# CD630_22270 (Radical SAM superfamily lipoprotein) in Clostridioides difficile

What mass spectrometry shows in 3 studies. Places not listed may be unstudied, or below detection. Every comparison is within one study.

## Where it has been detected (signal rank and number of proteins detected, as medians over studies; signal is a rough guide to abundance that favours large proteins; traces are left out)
cultured cells (Clostridioides difficile with Agathobacter rectalis): rank 580 of 1700 (1 study)
cultured cells: rank 560 of 1600 (3 studies, 480 to 840)

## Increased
co-culture with Agathobacter rectalis vs mono-culture, in Clostridioides difficile 630 grown anaerobically in mGAM medium: 1.6x (n=4)